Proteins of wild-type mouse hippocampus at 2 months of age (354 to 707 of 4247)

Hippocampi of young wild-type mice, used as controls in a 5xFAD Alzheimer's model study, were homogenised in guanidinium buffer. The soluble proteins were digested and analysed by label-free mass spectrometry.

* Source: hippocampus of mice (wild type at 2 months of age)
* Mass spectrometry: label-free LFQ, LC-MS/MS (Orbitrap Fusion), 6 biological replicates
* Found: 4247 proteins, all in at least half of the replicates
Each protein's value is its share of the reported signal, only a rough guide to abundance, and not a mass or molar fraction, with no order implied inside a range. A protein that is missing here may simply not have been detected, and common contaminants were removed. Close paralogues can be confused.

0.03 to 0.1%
ATP-citrate synthase (Acly) [Q91V92]; Alpha-actinin-4 (Actn4) [P57780]; Alpha-centractin (Actr1a) [P61164]; Cytosolic 10-formyltetrahydrofolate dehydrogenase (Aldh1l1) [Q8R0Y6]; Annexin A6 (Anxa6) [P14824]; AP-3 complex subunit delta-1 (Ap3d1) [O54774]; Apolipoprotein E (Apoe) [P08226]; Amyloid-beta precursor protein (App) [P12023]; Actin-related protein 2/3 complex subunit 3 (Arpc3) [Q9JM76]; Actin-related protein 2/3 complex subunit 4 (Arpc4) [P59999]; Plasma membrane calcium-transporting ATPase 4 (Atp2b4) [Q6Q477]; ATP synthase F(0) complex subunit f, mitochondrial (Atp5mf) [P56135]; ATP synthase peripheral stalk subunit F6, mitochondrial (Atp5pf) [P97450]; V-type proton ATPase subunit D (Atp6v1d) [P57746]; V-type proton ATPase subunit F (Atp6v1f) [Q9D1K2]; BAR/IMD domain-containing adapter protein 2 (Baiap2) [Q8BKX1]; Brevican core protein (Bcan) [Q61361]; D-beta-hydroxybutyrate dehydrogenase, mitochondrial (Bdh1) [Q80XN0]; Complement component 1 Q subcomponent-binding protein, mitochondrial (C1qbp) [Q8R5L1]; Voltage-dependent calcium channel subunit alpha-2/delta-1 (Cacna2d1) [O08532]; Cell adhesion molecule 3 (Cadm3) [Q99N28]; Calbindin (Calb1) [P12658]; Adenylyl cyclase-associated protein 2 (Cap2) [Q9CYT6].
Carbonyl reductase [NADPH] 1 (Cbr1) [P48758]; T-complex protein 1 subunit delta (Cct4) [P80315]; T-complex protein 1 subunit eta (Cct7) [P80313]; Clathrin light chain B (Cltb) [Q6IRU5]; Coactosin-like protein (Cotl1) [Q9CQI6]; Cytochrome c oxidase subunit 5B, mitochondrial (Cox5b) [P19536]; Cytochrome c oxidase subunit 6B1 (Cox6b1) [P56391]; Cytochrome c oxidase subunit 6C (Cox6c) [Q9CPQ1]; C-terminal-binding protein 1 (Ctbp1) [O88712]; Src substrate cortactin (Cttn) [Q60598]; Cytochrome c1, heme protein, mitochondrial (Cyc1) [Q9D0M3]; CYFIP-related Rac1 interactor B (Cyrib) [Q921M7]; Acyl-CoA-binding protein (Dbi) [P31786]; Dynactin subunit 1 (Dctn1) [O08788]; Dynactin subunit 2 (Dctn2) [Q99KJ8]; Dihydrolipoyllysine-residue succinyltransferase component of 2-oxoglutarate dehydrogenase complex, mitochondrial (Dlst) [Q9D2G2]; Elongation factor 1-gamma (Eef1g) [Q9D8N0]; EH domain-containing protein 3 (Ehd3) [Q9QXY6]; Eukaryotic translation initiation factor 5A-1 (Eif5a) [P63242]; Electron transfer flavoprotein subunit alpha, mitochondrial (Etfa) [Q99LC5]; Fatty acid-binding protein, heart (Fabp3) [P11404]; Fatty acid-binding protein 5 (Fabp5) [Q05816]; Peptidyl-prolyl cis-trans isomerase FKBP1A (Fkbp1a) [P26883].
Lactoylglutathione lyase (Glo1) [Q9CPU0]; Guanine nucleotide-binding protein G(i) subunit alpha-2 (Gnai2) [P08752]; Gephyrin (Gphn) [Q8BUV3]; Neuronal membrane glycoprotein M6-b (Gpm6b) [P35803]; Trifunctional enzyme subunit alpha, mitochondrial (Hadha) [Q8BMS1]; Adenosine 5'-monophosphoramidase HINT1 (Hint1) [P70349]; Heterogeneous nuclear ribonucleoprotein A1 (Hnrnpa1) [P49312]; Heterogeneous nuclear ribonucleoprotein D0 (Hnrnpd) [Q60668]; Heterogeneous nuclear ribonucleoprotein H (Hnrnph1) [O35737]; Heterogeneous nuclear ribonucleoprotein L (Hnrnpl) [Q8R081]; Homer protein homolog 1 (Homer1) [Q9Z2Y3]; LanC-like protein 2 (Lancl2) [Q9JJK2]; Mitochondrial proton/calcium exchanger protein (Letm1) [Q9Z2I0]; Leucine-rich PPR motif-containing protein, mitochondrial (Lrpprc) [Q6PB66]; Limbic system-associated membrane protein (Lsamp) [Q8BLK3]; Myelin-associated glycoprotein (Mag) [P20917]; Microtubule-associated protein RP/EB family member 3 (Mapre3) [Q6PER3]; Myristoylated alanine-rich C-kinase substrate (Marcks) [P26645]; Myelin-oligodendrocyte glycoprotein (Mog) [Q61885]; Mitochondrial carrier homolog 2 (Mtch2) [Q791V5]; Myotrophin (Mtpn) [P62774]; Myosin-9 (Myh9) [Q8VDD5]; Alpha-soluble NSF attachment protein (Napa) [Q9DB05].
Neurocalcin-delta (Ncald) [Q91X97]; Cytochrome c oxidase subunit NDUFA4 (Ndufa4) [Q62425]; NADH dehydrogenase [ubiquinone] iron-sulfur protein 3, mitochondrial (Ndufs3) [Q9DCT2]; NADH dehydrogenase [ubiquinone] flavoprotein 2, mitochondrial (Ndufv2) [Q9D6J6]; Protein NipSnap homolog 1 (Nipsnap1) [O55125]; 2-oxoglutarate dehydrogenase-like, mitochondrial (Ogdhl) [E9Q7L0]; Opioid binding protein/cell adhesion molecule-like (Opcml) [Q6DFY2]; Serine/threonine-protein kinase PAK 1 (Pak1) [O88643]; Poly(rC)-binding protein 1 (Pcbp1) [P60335]; Protein piccolo (Pclo) [Q9QYX7]; cGMP-dependent 3',5'-cyclic phosphodiesterase (Pde2a) [Q922S4]; Phosphoglucomutase-1 (Pgm1) [Q9D0F9]; Glucose 1,6-bisphosphate synthase (Pgm2l1) [Q8CAA7]; Prohibitin-2 (Phb2) [O35129]; D-3-phosphoglycerate dehydrogenase (Phgdh) [Q61753]; Phytanoyl-CoA hydroxylase-interacting protein-like (Phyhipl) [Q8BGT8]; Phosphatidylinositol transfer protein alpha isoform (Pitpna) [P53810]; Protein phosphatase 1 regulatory subunit 7 (Ppp1r7) [Q3UM45]; cAMP-dependent protein kinase type II-alpha regulatory subunit (Prkar2a) [P12367]; cAMP-dependent protein kinase type II-beta regulatory subunit (Prkar2b) [P31324]; Protein kinase C beta type (Prkcb) [P68404]; PH and SEC7 domain-containing protein 3 (Psd3) [Q2PFD7]; Protein-tyrosine kinase 2-beta (Ptk2b) [Q9QVP9].
Receptor-type tyrosine-protein phosphatase zeta (Ptprz1) [B9EKR1]; Transcriptional activator protein Pur-alpha (Pura) [P42669]; Dihydropteridine reductase (Qdpr) [Q8BVI4]; Ras-related protein Rab-11B (Rab11b) [P46638]; Ras-related protein Rab-14 (Rab14) [Q91V41]; Ras-related protein Rab-7a (Rab7a) [P51150]; GTP-binding nuclear protein Ran (Ran) [P62827]; Transforming protein RhoA (Rhoa) [Q9QUI0]; Large ribosomal subunit protein uL4 (Rpl4) [Q9D8E6]; Small ribosomal subunit protein eS25 (Rps25) [P62852]; Secretory carrier-associated membrane protein 1 (Scamp1) [Q8K021]; Sideroflexin-5 (Sfxn5) [Q925N0]; Endophilin-B2 (Sh3glb2) [Q8R3V5]; S-phase kinase-associated protein 1 (Skp1) [Q9WTX5]; Vesicular glutamate transporter 1 (Slc17a7) [Q3TXX4]; Stathmin (Stmn1) [P54227]; Succinate--CoA ligase [ADP/GDP-forming] subunit alpha, mitochondrial (Suclg1) [Q9WUM5]; Talin-2 (Tln2) [Q71LX4]; Ubiquitin-conjugating enzyme E2 N (Ube2n) [P61089]; Cytochrome b-c1 complex subunit 7 (Uqcrb) [Q9D855]; Cytochrome b-c1 complex subunit 8 (Uqcrq) [Q9CQ69]; Vimentin (Vim) [P20152].

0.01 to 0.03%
Alanine--tRNA ligase, cytoplasmic (Aars1) [Q8BGQ7]; Abl interactor 1 (Abi1) [Q8CBW3]; Long-chain specific acyl-CoA dehydrogenase, mitochondrial (Acadl) [P51174]; Long-chain-fatty-acid--CoA ligase 6 (Acsl6) [Q91WC3]; Disintegrin and metalloproteinase domain-containing protein 22 (Adam22) [Q9R1V6]; Gamma-adducin (Add3) [Q9QYB5]; Alcohol dehydrogenase class-3 (Adh5) [P28474]; Adenosylhomocysteinase (Ahcy) [P50247]; A-kinase anchor protein 5 (Akap5) [D3YVF0]; Aldo-keto reductase family 1 member A1 (Akr1a1) [Q9JII6]; Aldo-keto reductase family 1 member B1 (Akr1b1) [P45376]; CD166 antigen (Alcam) [Q61490]; Aldehyde dehydrogenase, mitochondrial (Aldh2) [P47738]; Methylmalonate-semialdehyde/malonate-semialdehyde dehydrogenase [acylating], mitochondrial (Aldh6a1) [Q9EQ20]; Alpha-aminoadipic semialdehyde dehydrogenase (Aldh7a1) [Q9DBF1]; Ankyrin 3, epithelial (Ank3) [S4R2K9]; Ankyrin repeat and sterile alpha motif domain-containing protein 1B (Anks1b) [Q8BIZ1]; Acidic leucine-rich nuclear phosphoprotein 32 family member A (Anp32a) [O35381]; Annexin A5 (Anxa5) [P48036]; Annexin A7 (Anxa7) [Q07076]; AP-2 complex subunit sigma (Ap2s1) [P62743]; AP-3 complex subunit beta-2 (Ap3b2) [Q9JME5]; Rho GTPase-activating protein 1 (Arhgap1) [Q5FWK3]; ADP-ribosylation factor-like protein 8B (Arl8b) [Q9CQW2]; Isoaspartyl peptidase/L-asparaginase (Asrgl1) [Q8C0M9]; Atlastin-1 (Atl1) [Q8BH66].
ATP synthase F(1) complex subunit delta, mitochondrial (Atp5f1d) [Q9D3D9]; ATPase inhibitor, mitochondrial (Atp5if1) [O35143]; ATP synthase F(0) complex subunit e, mitochondrial (Atp5me) [Q06185]; ATP synthase F(0) complex subunit g, mitochondrial (Atp5mg) [Q9CPQ8]; Phospholipid-transporting ATPase IA (Atp8a1) [P70704]; 3'(2'),5'-bisphosphate nucleotidase 1 (Bpnt1) [Q9Z0S1]; Cell adhesion molecule 1 (Cadm1) [Q8R5M8]; Cell adhesion molecule 2 (Cadm2) [Q8BLQ9]; calcium/calmodulin-dependent protein kinase (Camk2d) [E9Q1T1]; Calcium/calmodulin-dependent protein kinase type II subunit gamma (Camk2g) [Q923T9]; Leukocyte surface antigen CD47 (Cd47) [Q61735]; CD81 antigen (Cd81) [P35762]; Cell division control protein 42 homolog (Cdc42) [P60766]; Cell cycle exit and neuronal differentiation protein 1 (Cend1) [Q9JKC6]; CLIP-associating protein 2 (Clasp2) [Q8BRT1]; Claudin-11 (Cldn11) [Q60771]; Clathrin light chain (Clta) [B1AWE0]; UMP-CMP kinase (Cmpk1) [Q9DBP5]; Cytosolic non-specific dipeptidase (Cndp2) [Q9D1A2]; CB1 cannabinoid receptor-interacting protein 1 (Cnrip1) [Q5M8N0]; Contactin-associated protein 1 (Cntnap1) [O54991]; Coronin-1C (Coro1c) [Q9WUM4]; Cytochrome c oxidase subunit 7A2, mitochondrial (Cox7a2) [P48771]; Carboxypeptidase E (Cpe) [Q00493]; Cysteine-rich protein 2 (Crip2) [Q9DCT8]; Exportin-2 (Cse1l) [Q9ERK4].
Casein kinase II subunit alpha (Csnk2a1) [Q60737]; Cysteine and glycine-rich protein 1 (Csrp1) [P97315]; Cathepsin D (Ctsd) [P18242]; NADH-cytochrome b5 reductase 3 (Cyb5r3) [Q9DCN2]; Drebrin-like protein (Dbnl) [Q62418]; DNA damage-binding protein 1 (Ddb1) [Q3U1J4]; ATP-dependent RNA helicase DDX1 (Ddx1) [Q91VR5]; Spliceosome RNA helicase Ddx39b (Ddx39b) [Q9Z1N5]; ATP-dependent RNA helicase DDX3X (Ddx3x/D1Pas1) [Q62167]; Probable ATP-dependent RNA helicase DDX5 (Ddx5) [Q61656]; ATP-dependent RNA helicase A (Dhx9) [O70133]; Disks large homolog 3 (Dlg3) [P70175]; DnaJ homolog subfamily A member 2 (Dnaja2) [Q9QYJ0]; DnaJ homolog subfamily C member 5 (Dnajc5) [P60904]; Dynamin-2 (Dnm2) [Q3TCR7]; Dynamin-3 (Dnm3) [Q8BZ98]; Cytoplasmic dynein 1 light intermediate chain 1 (Dync1li1) [Q8R1Q8]; Dynein light chain 2, cytoplasmic (Dynll2) [Q9D0M5]; Enoyl-CoA hydratase, mitochondrial (Echs1) [Q8BH95]; Elongation factor 1-beta (Eef1b) [O70251]; EF-hand domain-containing protein D2 (Efhd2) [Q9D8Y0]; Eukaryotic translation initiation factor 4H (Eif4h) [Q9WUK2]; Band 4.1-like protein 2 (Epb41l2) [O70318]; ERC protein 2 (Erc2) [Q6PH08]; S-formylglutathione hydrolase (Esd) [Q9R0P3]; Mitochondrial fission 1 protein (Fis1) [Q9CQ92].
Flotillin-1 (Flot1) [O08917]; Ferritin heavy chain (Fth1) [P09528]; Glutamate decarboxylase 2 (Gad2) [P48320]; Neutral alpha-glucosidase AB (Ganab) [Q8BHN3]; Ganglioside-induced differentiation-associated protein 1-like 1 (Gdap1l1) [Q8VE33]; ARF GTPase-activating protein GIT1 (Git1) [Q68FF6]; Gm20425 [E9Q035]; Glia maturation factor beta (Gmfb) [Q9CQI3]; Guanine nucleotide-binding protein G(i) subunit alpha-1 (Gnai1) [B2RSH2]; Guanine nucleotide-binding protein G(z) subunit alpha (Gnaz) [O70443]; Glycerol-3-phosphate dehydrogenase [NAD(+)], cytoplasmic (Gpd1) [P13707]; Glycerol-3-phosphate dehydrogenase 1-like protein (Gpd1l) [Q3ULJ0]; G protein-regulated inducer of neurite outgrowth 1 (Gprin1) [Q3UNH4]; Glutamate receptor (Gria1) [Q7TNB5]; Glutamate receptor ionotropic, NMDA 1 (Grin1) [P35438]; Glutamate receptor ionotropic, NMDA 2B (Grin2b) [Q01097]; High mobility group protein B1 (Hmgb1) [P63158]; Heterogeneous nuclear ribonucleoprotein M (Hnrnpm) [Q9D0E1]; Hypoxanthine-guanine phosphoribosyltransferase (Hprt1) [P00493]; GTPase HRas (Hras) [Q61411]; Heat shock factor-binding protein 1 (Hsbp1) [Q9CQZ1]; 3-hydroxyacyl-CoA dehydrogenase type-2 (Hsd17b10) [O08756]; Heat shock-related 70 kDa protein 2 (Hspa2) [P17156]; Hypoxia up-regulated protein 1 (Hyou1) [Q9JKR6]; Isoleucine--tRNA ligase, mitochondrial (Iars2) [Q8BIJ6]; Intercellular adhesion molecule 5 (Icam5) [Q60625].
Isocitrate dehydrogenase [NADP] cytoplasmic (Idh1) [O88844]; Isocitrate dehydrogenase [NADP], mitochondrial (Idh2) [P54071]; Immunoglobulin superfamily member 8 (Igsf8) [Q8R366]; Inositol monophosphatase 1 (Impa1) [O55023]; Importin-5 (Ipo5) [Q8BKC5]; Intersectin-1 (Itsn1) [Q9Z0R4]; Isovaleryl-CoA dehydrogenase, mitochondrial (Ivd) [Q9JHI5]; Voltage-gated potassium channel subunit beta-2 (Kcnab2) [P62482]; Kinesin-like protein KIF21A (Kif21a) [Q9QXL2]; Kinesin heavy chain isoform 5C (Kif5c) [P28738]; Neural cell adhesion molecule L1 (L1cam) [P11627]; Cytosol aminopeptidase (Lap3) [Q9CPY7]; LIM and SH3 domain protein 1 (Lasp1) [Q61792]; Leucine-rich glioma-inactivated protein 1 (Lgi1) [Q9JIA1]; Prolow-density lipoprotein receptor-related protein 1 (Lrp1) [Q91ZX7]; Leukotriene A-4 hydrolase (Lta4h) [P24527]; Lymphocyte antigen 6H (Ly6h) [Q9WUC3]; Microtubule-actin cross-linking factor 1, isoforms 1/2/3/4 (Macf1) [Q9QXZ0]; Core histone macro-H2A.1 (Macroh2a1) [Q9QZQ8]; Microtubule-associated protein 4 (Map4) [P27546]; Microtubule-associated protein RP/EB family member 2 (Mapre2) [Q8R001]; NADP-dependent malic enzyme (Me1) [P06801]; NADP-dependent malic enzyme, mitochondrial (Me3) [Q8BMF3]; MAGUK p55 subfamily member 2 (Mpp2) [Q9WV34]; Metaxin-2 (Mtx2) [O88441]; Myosin light polypeptide 6 (Myl6) [Q60605].
Neurobeachin (Nbea) [Q9EPN1]; Neurocan core protein (Ncan) [P55066]; Nucleolin (Ncl) [P09405]; NADH dehydrogenase [ubiquinone] 1 alpha subcomplex subunit 13 (Ndufa13) [Q9ERS2]; NADH dehydrogenase [ubiquinone] 1 alpha subcomplex subunit 8 (Ndufa8) [Q9DCJ5]; NADH dehydrogenase [ubiquinone] 1 beta subcomplex subunit 10 (Ndufb10) [Q9DCS9]; NADH dehydrogenase [ubiquinone] 1 beta subcomplex subunit 9 (Ndufb9) [Q9CQJ8]; NADH dehydrogenase [ubiquinone] iron-sulfur protein 4, mitochondrial (Ndufs4) [Q9CXZ1]; NADH dehydrogenase [ubiquinone] iron-sulfur protein 7, mitochondrial (Ndufs7) [Q9DC70]; NADH dehydrogenase [ubiquinone] iron-sulfur protein 8, mitochondrial (Ndufs8) [Q8K3J1]; Neurofilament heavy polypeptide (Nefh) [P19246]; Neuronal growth regulator 1 (Negr1) [Q80Z24]; Nucleoside diphosphate kinase A (Nme1) [P15532]; Non-POU domain-containing octamer-binding protein (Nono) [Q99K48]; Neurogranin (Nrgn) [P60761]; 5'-nucleotidase domain-containing protein 3 (Nt5dc3) [Q3UHB1]; UDP-N-acetylglucosamine--peptide N-acetylglucosaminyltransferase 110 kDa subunit (Ogt) [Q8CGY8]; Obg-like ATPase 1 (Ola1) [Q9CZ30]; Oligodendrocyte-myelin glycoprotein (Omg) [Q63912]; Protein disulfide-isomerase (P4hb) [P09103]; Polyadenylate-binding protein 1 (Pabpc1) [P29341]; Platelet-activating factor acetylhydrolase IB subunit beta (Pafah1b1) [P63005]; Platelet-activating factor acetylhydrolase IB subunit alpha2 (Pafah1b2) [Q61206]; Poly(rC)-binding protein 2 (Pcbp2) [Q61990]; Protocadherin 1 (Pcdh1) [F7BJK1]; Protein-L-isoaspartate(D-aspartate) O-methyltransferase (Pcmt1) [P23506].
ProSAAS (Pcsk1n) [Q9QXV0]; Dual specificity calcium/calmodulin-dependent 3',5'-cyclic nucleotide phosphodiesterase 1A (Pde1a) [Q61481]; Chronophin (Pdxp) [P60487]; Membrane-associated progesterone receptor component 1 (Pgrmc1) [O55022]; PHD finger protein 24 (Phf24) [Q80TL4]; Phytanoyl-CoA hydroxylase-interacting protein (Phyhip) [Q8K0S0]; Phosphatidylinositol 4-kinase alpha (Pi4ka) [E9Q3L2]; Phosphatidylinositol 4-phosphate 5-kinase type-1 gamma (Pip5k1c) [O70161]; Plastin-3 (Pls3) [Q99K51]; Inorganic pyrophosphatase (Ppa1) [Q9D819]; Liprin-alpha-3 (Ppfia3) [P60469]; Peptidyl-prolyl cis-trans isomerase D (Ppid) [Q9CR16]; Protein phosphatase 1E (Ppm1e) [Q80TL0]; Neurabin-2 (Ppp1r9b) [Q6R891]; Serine/threonine-protein phosphatase 2A 55 kDa regulatory subunit B alpha isoform (Ppp2r2a) [Q6P1F6]; Serine/threonine-protein phosphatase 2B catalytic subunit beta isoform (Ppp3cb) [P48453]; Thioredoxin-dependent peroxide reductase, mitochondrial (Prdx3) [P20108]; cAMP-dependent protein kinase catalytic subunit alpha (Prkaca) [P05132]; Protein kinase C epsilon type (Prkce) [P16054]; Ribose-phosphate pyrophosphokinase 1 (Prps1) [Q9D7G0]; Proline-rich transmembrane protein 2 (Prrt2) [E9PUL5]; Phosphoserine aminotransferase (Psat1) [Q99K85]; Proteasome subunit alpha type-1 (Psma1) [Q9R1P4]; Proteasome subunit alpha type-4 (Psma4) [Q9R1P0]; Proteasome subunit alpha type-5 (Psma5) [Q9Z2U1]; Proteasome subunit alpha type-7 (Psma7) [Q9Z2U0].
26S proteasome non-ATPase regulatory subunit 13 (Psmd13) [Q9WVJ2]; 26S proteasome non-ATPase regulatory subunit 2 (Psmd2) [Q8VDM4]; Prostaglandin E synthase 3 (Ptges3) [Q9R0Q7]; Glycogen phosphorylase, muscle form (Pygm) [Q9WUB3]; Ras-related protein Rab-10 (Rab10) [P61027]; Ras-related protein Rab-3C (Rab3c) [P62823]; Ras-related protein Rab-5A (Rab5a) [Q9CQD1]; Small ribosomal subunit protein RACK1 (Rack1) [P68040]; Ras-related protein Rap-1b (Rap1b) [Q99JI6]; Ras-related protein Rap-2b (Rap2b/Rap2a) [P61226]; RasGAP-activating-like protein 1 (Rasal1) [Q9Z268]; Rho-related GTP-binding protein RhoB (Rhob) [P62746]; Rho-associated protein kinase 2 (Rock2) [P70336]; Rabphilin-3A (Rph3a) [P47708]; Large ribosomal subunit protein uL3 (Rpl3) [P27659]; Large ribosomal subunit protein eL6 (Rpl6) [P47911]; Large ribosomal subunit protein uL30 (Rpl7) [P14148]; Large ribosomal subunit protein eL8 (Rpl7a) [P12970]; Large ribosomal subunit protein uL10 (Rplp0) [P14869]; Large ribosomal subunit protein P2 (Rplp2) [P99027]; Small ribosomal subunit protein uS3 (Rps3) [P62908]; Small ribosomal subunit protein eS1 (Rps3a) [P97351]; Small ribosomal subunit protein eS4 (Rps4x) [P62702]; Small ribosomal subunit protein eS7 (Rps7) [P62082]; Small ribosomal subunit protein eS8 (Rps8) [P62242]; Small ribosomal subunit protein uS2 (Rpsa) [P14206].
Ryanodine receptor 2 (Ryr2) [E9Q401]; Protein S100-A1 (S100a1) [P56565]; Serine--tRNA ligase, cytoplasmic (Sars1) [P26638]; Secernin-1 (Scrn1) [Q9CZC8]; Succinate dehydrogenase [ubiquinone] iron-sulfur subunit, mitochondrial (Sdhb) [Q9CQA3]; Septin-6 (Septin6) [Q9R1T4]; Septin-9 (Septin9) [Q80UG5]; Splicing factor, proline- and glutamine-rich (Sfpq) [Q8VIJ6]; SH3-containing GRB2-like protein 3-interacting protein 1 (Sgip1) [Q8VD37]; SH3 domain-binding glutamic acid-rich-like protein 3 (Sh3bgrl3) [Q91VW3]; Sodium- and chloride-dependent GABA transporter 1 (Slc6a1) [P31648]; Sodium- and chloride-dependent GABA transporter 3 (Slc6a11) [P31650]; Sodium/calcium exchanger 1 (Slc8a1) [P70414]; Synaptosomal-associated protein 47 (Snap47) [Q8R570]; Serine racemase (Srr) [Q9QZX7]; Hsc70-interacting protein (St13) [Q99L47]; Synaptogyrin-1 (Syngr1) [O55100]; Synaptogyrin-3 (Syngr3) [Q8R191]; Synaptopodin (Synpo) [Q8CC35]; Transaldolase (Taldo1) [Q93092]; TOM1-like protein 2 (Tom1l2) [Q5SRX1]; Tripeptidyl-peptidase 2 (Tpp2) [Q64514]; Translationally-controlled tumor protein (Tpt1) [P63028]; Tripartite motif-containing protein 2 (Trim2) [Q9ESN6]; Tubulin beta-2B chain (Tubb2b) [Q9CWF2]; Tubulin beta-6 chain (Tubb6) [Q922F4].
Thioredoxin (Txn) [P10639]; Ubiquitin-conjugating enzyme E2 variant 2 (Ube2v2) [Q9D2M8]; Cytochrome b-c1 complex subunit 6, mitochondrial (Uqcrh) [P99028]; Ubiquitin carboxyl-terminal hydrolase 9X (Usp9x) [P70398]; Vesicle-associated membrane protein-associated protein A (Vapa) [Q9WV55]; Actin-binding protein WASF1 (Wasf1) [Q8R5H6].